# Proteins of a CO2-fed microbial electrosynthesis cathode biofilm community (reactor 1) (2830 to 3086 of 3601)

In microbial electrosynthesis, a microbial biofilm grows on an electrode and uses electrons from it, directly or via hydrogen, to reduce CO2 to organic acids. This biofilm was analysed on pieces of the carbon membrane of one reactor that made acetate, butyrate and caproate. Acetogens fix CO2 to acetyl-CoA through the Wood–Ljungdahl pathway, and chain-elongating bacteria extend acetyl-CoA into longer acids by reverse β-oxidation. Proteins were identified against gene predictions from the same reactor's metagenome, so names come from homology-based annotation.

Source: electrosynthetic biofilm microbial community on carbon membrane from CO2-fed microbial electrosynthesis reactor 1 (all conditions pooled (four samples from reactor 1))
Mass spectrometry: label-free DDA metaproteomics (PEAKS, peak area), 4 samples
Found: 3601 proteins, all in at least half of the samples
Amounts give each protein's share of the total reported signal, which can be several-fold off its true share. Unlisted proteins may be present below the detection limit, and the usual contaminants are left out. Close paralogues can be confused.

gene or accession,name,abundance (ppm)
AGIHAKBB_69161,Putative mycofactocin radical SAM maturase MftC,2.3
AGIHAKBB_66059,Peptidoglycan D D-transpeptidase MrdA,2.3
AGIHAKBB_17408,hypothetical protein,2.3
AGIHAKBB_17009,2-iminobutanoate/2-iminopropanoate deaminase,2.3
AGIHAKBB_40706,Fused isobutyryl-CoA mutase,2.3
AGIHAKBB_92474,Cystathionine beta-lyase PatB,2.3
AGIHAKBB_41771,50S ribosomal protein L7/L12,2.3
AGIHAKBB_66089,Petrobactin import ATP-binding protein YclP,2.3
AGIHAKBB_48393,hypothetical protein,2.3
AGIHAKBB_88384,hypothetical protein,2.3
AGIHAKBB_65355,Ion-translocating oxidoreductase complex subunit C,2.3
AGIHAKBB_68132,hypothetical protein,2.3
AGIHAKBB_45828,NAD-specific glutamate dehydrogenase,2.3
AGIHAKBB_80279,Aldehyde oxidoreductase,2.3
AGIHAKBB_112632,2-oxoglutarate oxidoreductase subunit KorA,2.3
AGIHAKBB_40089,Phosphoglycerate kinase,2.2
AGIHAKBB_10069,hypothetical protein,2.2
AGIHAKBB_65187,hypothetical protein,2.2
AGIHAKBB_104366,L-lysine 2 3-aminomutase,2.2
AGIHAKBB_112511,hypothetical protein,2.2
AGIHAKBB_114703,Alanine racemase 1,2.2
AGIHAKBB_114717,Alanine racemase 1,2.2
AGIHAKBB_40682,hypothetical protein,2.2
AGIHAKBB_67311,Colicin I receptor,2.2
AGIHAKBB_75696,hypothetical protein,2.2
AGIHAKBB_105301,Uroporphyrinogen decarboxylase,2.2
AGIHAKBB_12248,NAD-dependent dihydropyrimidine dehydrogenase subunit PreA,2.2
AGIHAKBB_102780,Dihydroorotate dehydrogenase A (fumarate),2.2
AGIHAKBB_88771,Dihydroorotate dehydrogenase,2.2
AGIHAKBB_93719,Dihydroorotate dehydrogenase,2.2
AGIHAKBB_98048,ATP synthase subunit beta,2.2
AGIHAKBB_21480,hypothetical protein,2.2
AGIHAKBB_24575,hypothetical protein,2.2
AGIHAKBB_89498,Periplasmic pH-dependent serine endoprotease DegQ,2.2
AGIHAKBB_02593,hypothetical protein,2.2
AGIHAKBB_20148,Aspartyl/glutamyl-tRNA(Asn/Gln) amidotransferase subunit C,2.2
AGIHAKBB_31380,Trifunctional nucleotide phosphoesterase protein YfkN,2.2
AGIHAKBB_17301,Xaa-Pro aminopeptidase,2.2
AGIHAKBB_11367,Elongation factor Tu,2.2
AGIHAKBB_38136,Modulator of FtsH protease HflK,2.2
AGIHAKBB_82739,Ribose-phosphate pyrophosphokinase,2.2
AGIHAKBB_17409,hypothetical protein,2.2
AGIHAKBB_23528,hypothetical protein,2.2
AGIHAKBB_91556,putative protein,2.2
AGIHAKBB_71845,hypothetical protein,2.2
AGIHAKBB_119104,Acetoin:2 6-dichlorophenolindophenol oxidoreductase subunit alpha,2.2
AGIHAKBB_78340,Pyruvate phosphate dikinase,2.2
AGIHAKBB_71074,Acetoin:2 6-dichlorophenolindophenol oxidoreductase subunit alpha,2.2
AGIHAKBB_82322,Acetoin:2 6-dichlorophenolindophenol oxidoreductase subunit alpha,2.2
AGIHAKBB_100405,V-type sodium ATPase catalytic subunit A,2.2
AGIHAKBB_23167,hypothetical protein,2.2
AGIHAKBB_112290,60 kDa chaperonin,2.2
AGIHAKBB_79253,Ion-translocating oxidoreductase complex subunit C,2.1
AGIHAKBB_22998,V-type sodium ATPase subunit B,2.1
AGIHAKBB_44021,Serine-pyruvate aminotransferase,2.1
AGIHAKBB_105719,N-acetyl-gamma-glutamyl-phosphate reductase,2.1
AGIHAKBB_52147,Protein RecA,2.1
AGIHAKBB_05391,Histidine biosynthesis bifunctional protein HisIE,2.1
AGIHAKBB_60947,Protein translocase subunit SecA,2.1
AGIHAKBB_19930,Glutamate-1-semialdehyde 2 1-aminomutase 2,2.1
AGIHAKBB_30513,50S ribosomal protein L14,2.1
AGIHAKBB_86303,Triosephosphate isomerase,2.1
AGIHAKBB_75676,hypothetical protein,2.1
AGIHAKBB_24160,hypothetical protein,2.1
AGIHAKBB_16337,Autoinducer 2-binding protein LsrB,2.1
AGIHAKBB_119427,2 3-bisphosphoglycerate-dependent phosphoglycerate mutase,2.1
AGIHAKBB_01743,putative nicotinate-nucleotide pyrophosphorylase [carboxylating],2.1
AGIHAKBB_111830,hypothetical protein,2.1
AGIHAKBB_68127,50S ribosomal protein L13,2.1
AGIHAKBB_61237,TonB-dependent receptor P3,2.1
AGIHAKBB_55022,Phosphoserine aminotransferase,2.1
AGIHAKBB_04839,Chromosome partition protein Smc,2.1
AGIHAKBB_118055,hypothetical protein,2.1
AGIHAKBB_06240,Aspartokinase,2.1
AGIHAKBB_97346,Hydrogenase-1 large chain,2.1
AGIHAKBB_23396,Carbon monoxide dehydrogenase/acetyl-CoA synthase subunit alpha,2.1
AGIHAKBB_31205,hypothetical protein,2
AGIHAKBB_119037,hypothetical protein,2
AGIHAKBB_44767,Acetate kinase,2
AGIHAKBB_33804,Protein RecA,2
AGIHAKBB_43806,Protein RecA,2
AGIHAKBB_70651,3-amino-5-hydroxybenzoate synthase,2
AGIHAKBB_12416,Protein RecA,2
AGIHAKBB_18276,TonB-dependent receptor P26,2
AGIHAKBB_72729,Elongation factor G,2
AGIHAKBB_96667,Acyl carrier protein,2
AGIHAKBB_41752,Chaperone protein dnaK2,2
AGIHAKBB_08057,hypothetical protein,2
AGIHAKBB_68901,Phosphoribosylformylglycinamidine cyclo-ligase,2
AGIHAKBB_95888,Hydroxylamine reductase,2
AGIHAKBB_59685,DNA-directed RNA polymerase subunit beta',2
AGIHAKBB_94170,DNA-directed RNA polymerase subunit beta',2
AGIHAKBB_75062,DNA-directed RNA polymerase subunit beta',2
AGIHAKBB_88108,DNA-directed RNA polymerase subunit beta',2
AGIHAKBB_105850,Formate--tetrahydrofolate ligase,2
AGIHAKBB_16959,TonB-dependent receptor P3,2
AGIHAKBB_41722,Cytosol non-specific dipeptidase,2
AGIHAKBB_28082,hypothetical protein,2
AGIHAKBB_112742,hypothetical protein,2
AGIHAKBB_41977,50S ribosomal protein L2,2
AGIHAKBB_65582,hypothetical protein,2
AGIHAKBB_41408,hypothetical protein,2
AGIHAKBB_89993,Formate dehydrogenase H,2
AGIHAKBB_34426,Cell shape-determining protein MreB,2
AGIHAKBB_63495,hypothetical protein,2
AGIHAKBB_73849,30S ribosomal protein S4,2
AGIHAKBB_39545,Hydroxypyruvate reductase,2
AGIHAKBB_23357,Alanine--tRNA ligase,2
AGIHAKBB_83567,hypothetical protein,2
AGIHAKBB_01539,hypothetical protein,2
AGIHAKBB_16117,Carbon monoxide dehydrogenase medium chain,2
AGIHAKBB_55908,ATP-dependent Clp protease proteolytic subunit,2
AGIHAKBB_37953,NADP-reducing hydrogenase subunit HndD,1.9
AGIHAKBB_59598,NADP-reducing hydrogenase subunit HndD,1.9
AGIHAKBB_100026,NADP-reducing hydrogenase subunit HndD,1.9
AGIHAKBB_99114,NADP-reducing hydrogenase subunit HndD,1.9
AGIHAKBB_56034,NADP-reducing hydrogenase subunit HndD,1.9
AGIHAKBB_74626,NADP-reducing hydrogenase subunit HndD,1.9
AGIHAKBB_107834,NADP-reducing hydrogenase subunit HndD,1.9
AGIHAKBB_99048,hypothetical protein,1.9
AGIHAKBB_68416,Salicylate synthase,1.9
AGIHAKBB_116561,hypothetical protein,1.9
AGIHAKBB_60403,DNA-directed RNA polymerase subunit beta,1.9
AGIHAKBB_93907,Uronate isomerase,1.9
AGIHAKBB_13359,Pyruvate phosphate dikinase,1.9
AGIHAKBB_64099,,1.9
AGIHAKBB_65340,HTH-type transcriptional regulator LutR,1.9
AGIHAKBB_67809,HTH-type transcriptional regulator LutR,1.9
AGIHAKBB_68410,2 3-dihydroxybenzoate-AMP ligase,1.9
AGIHAKBB_06319,Inosine-5'-monophosphate dehydrogenase,1.9
AGIHAKBB_96960,TonB-dependent receptor P26,1.9
AGIHAKBB_96789,Superoxide dismutase,1.9
AGIHAKBB_108799,TonB-dependent receptor P39,1.9
AGIHAKBB_91443,Bifunctional NAD(P)H-hydrate repair enzyme Nnr,1.9
AGIHAKBB_64954,hypothetical protein,1.9
AGIHAKBB_59670,Glycogen phosphorylase,1.9
AGIHAKBB_17753,Glycogen phosphorylase,1.9
AGIHAKBB_21684,Glycogen phosphorylase,1.9
AGIHAKBB_43509,Diaminopimelate decarboxylase,1.9
AGIHAKBB_23759,hypothetical protein,1.9
AGIHAKBB_68399,Vitamin B12 import ATP-binding protein BtuD,1.9
AGIHAKBB_23632,30S ribosomal protein S11,1.9
AGIHAKBB_54411,mupirocin-resistant isoleucine--tRNA ligase MupB,1.9
AGIHAKBB_118367,Peptide transporter CstA,1.9
AGIHAKBB_37242,Stage 0 sporulation protein A,1.9
AGIHAKBB_19586,hypothetical protein,1.9
AGIHAKBB_19119,hypothetical protein,1.9
AGIHAKBB_01305,hypothetical protein,1.8
AGIHAKBB_24238,4-hydroxy-tetrahydrodipicolinate synthase,1.8
AGIHAKBB_23751,3-dehydroquinate synthase,1.8
AGIHAKBB_19909,Vitamin B12-binding protein,1.8
AGIHAKBB_106362,Pyrophosphate--fructose 6-phosphate 1-phosphotransferase,1.8
AGIHAKBB_105655,hypothetical protein,1.8
AGIHAKBB_75424,Alkyl hydroperoxide reductase C,1.8
AGIHAKBB_40460,TonB-dependent receptor SusC,1.8
AGIHAKBB_41567,hypothetical protein,1.8
AGIHAKBB_109616,hypothetical protein,1.8
AGIHAKBB_41002,hypothetical protein,1.8
AGIHAKBB_74614,Glucose-6-phosphate isomerase,1.8
AGIHAKBB_108468,hypothetical protein,1.8
AGIHAKBB_30012,L-rhamnose isomerase,1.7
AGIHAKBB_89932,Methylmalonyl-CoA mutase large subunit,1.7
AGIHAKBB_13543,Inositol 2-dehydrogenase/D-chiro-inositol 3-dehydrogenase,1.7
AGIHAKBB_24304,hypothetical protein,1.7
AGIHAKBB_20571,Inositol 2-dehydrogenase/D-chiro-inositol 3-dehydrogenase,1.7
AGIHAKBB_15855,Chaperone protein ClpB 1,1.7
AGIHAKBB_68119,30S ribosomal protein S11,1.7
AGIHAKBB_23496,Miniconductance mechanosensitive channel MscM,1.7
AGIHAKBB_65727,hypothetical protein,1.7
AGIHAKBB_114853,Putative K(+)-stimulated pyrophosphate-energized sodium pump,1.7
AGIHAKBB_69119,Gamma-glutamyl phosphate reductase,1.7
AGIHAKBB_64837,hypothetical protein,1.7
AGIHAKBB_49098,hypothetical protein,1.7
AGIHAKBB_54041,Protein translocase subunit SecD,1.7
AGIHAKBB_63624,hypothetical protein,1.7
AGIHAKBB_67977,DNA-binding protein HU,1.7
AGIHAKBB_23594,hypothetical protein,1.7
AGIHAKBB_99082,ATP synthase subunit beta 1,1.7
AGIHAKBB_37157,Apulose-4-phosphate transketolase subunit B,1.7
AGIHAKBB_06068,30S ribosomal protein S5,1.7
AGIHAKBB_109143,Glyceraldehyde-3-phosphate dehydrogenase,1.7
AGIHAKBB_81927,Phosphate-binding protein PstS,1.7
AGIHAKBB_06057,30S ribosomal protein S3,1.7
AGIHAKBB_89204,Hydroxylamine reductase,1.7
AGIHAKBB_59244,putative M18 family aminopeptidase 1,1.6
AGIHAKBB_67769,Acyl-CoA dehydrogenase short-chain specific,1.6
AGIHAKBB_37201,Histidinol dehydrogenase,1.6
AGIHAKBB_64895,hypothetical protein,1.6
AGIHAKBB_109852,Pyruvate:ferredoxin oxidoreductase,1.6
AGIHAKBB_03848,hypothetical protein,1.6
AGIHAKBB_37518,Phosphoribosylamine--glycine ligase,1.6
AGIHAKBB_23306,hypothetical protein,1.6
AGIHAKBB_72307,hypothetical protein,1.6
AGIHAKBB_01215,Sulfide-quinone reductase,1.6
AGIHAKBB_89726,Phosphoserine aminotransferase,1.6
AGIHAKBB_64462,Acetolactate synthase large subunit,1.6
AGIHAKBB_30324,Phosphate acetyltransferase,1.6
AGIHAKBB_06766,L-cystine transport system permease protein YecS,1.6
AGIHAKBB_118877,Phosphoenolpyruvate carboxykinase (ATP),1.6
AGIHAKBB_21380,hypothetical protein,1.6
AGIHAKBB_37333,hypothetical protein,1.6
AGIHAKBB_69788,Riboflavin biosynthesis protein RibBA,1.6
AGIHAKBB_02387,Elongation factor Ts,1.6
AGIHAKBB_03478,Inosine-5'-monophosphate dehydrogenase,1.6
AGIHAKBB_18223,hypothetical protein,1.6
AGIHAKBB_64934,Ribonuclease J1,1.6
AGIHAKBB_29373,hypothetical protein,1.6
AGIHAKBB_14864,hypothetical protein,1.6
AGIHAKBB_25867,hypothetical protein,1.6
AGIHAKBB_30064,hypothetical protein,1.6
AGIHAKBB_64839,Protein translocase subunit SecA,1.6
AGIHAKBB_37325,Flagellar basal-body rod protein FlgG,1.5
AGIHAKBB_107409,Myo-inositol 2-dehydrogenase,1.5
AGIHAKBB_69055,hypothetical protein,1.5
AGIHAKBB_20109,Propanediol utilization protein PduU,1.5
AGIHAKBB_69347,Signal recognition particle protein,1.5
AGIHAKBB_66749,Homoisocitrate dehydrogenase,1.5
AGIHAKBB_38793,hypothetical protein,1.5
AGIHAKBB_68443,Sulfate-binding protein,1.5
AGIHAKBB_17622,Thermostable beta-glucosidase B,1.5
AGIHAKBB_105151,ABC transporter ATP-binding protein YtrB,1.5
AGIHAKBB_59294,Alkyl hydroperoxide reductase E,1.5
AGIHAKBB_75590,Alkyl hydroperoxide reductase E,1.5
AGIHAKBB_20138,DNA polymerase I,1.5
AGIHAKBB_106042,hypothetical protein,1.5
AGIHAKBB_34763,Elongation factor G,1.5
AGIHAKBB_26413,hypothetical protein,1.5
AGIHAKBB_113653,putative xanthine dehydrogenase subunit D,1.5
AGIHAKBB_03303,hypothetical protein,1.5
AGIHAKBB_46663,hypothetical protein,1.5
AGIHAKBB_19043,Asparagine--tRNA ligase,1.5
AGIHAKBB_87232,ATP synthase subunit alpha,1.5
AGIHAKBB_23088,hypothetical protein,1.5
AGIHAKBB_115821,SusD-like protein P2,1.5
AGIHAKBB_04909,Flagellar assembly factor FliW,1.5
AGIHAKBB_64733,Lon protease 1,1.5
AGIHAKBB_23278,DNA topoisomerase 1,1.5
AGIHAKBB_59951,Enolase,1.5
AGIHAKBB_08122,hypothetical protein,1.5
AGIHAKBB_05083,Periplasmic,1.5
AGIHAKBB_104745,Catalase,1.5
AGIHAKBB_65682,Aspartate/prephenate aminotransferase,1.5
AGIHAKBB_68136,Arginine biosynthesis bifunctional protein ArgJ,1.5
AGIHAKBB_103823,TonB-dependent receptor P26,1.5
AGIHAKBB_102865,hypothetical protein,1.5
AGIHAKBB_05459,hypothetical protein,1.4
AGIHAKBB_21608,Phosphate acetyltransferase,1.4
AGIHAKBB_67006,Methyl-accepting chemotaxis protein McpB,1.4
AGIHAKBB_105347,hypothetical protein,1.4
AGIHAKBB_97286,hypothetical protein,1.4
AGIHAKBB_108794,hypothetical protein,1.4
AGIHAKBB_111383,Acetolactate synthase small subunit,1.4
AGIHAKBB_65405,hypothetical protein,1.4
AGIHAKBB_28438,Hydroxyethylthiazole kinase,1.4
AGIHAKBB_105847,Glutamate formimidoyltransferase,1.4
AGIHAKBB_87181,ATP synthase subunit alpha,1.4
AGIHAKBB_101120,hypothetical protein,1.4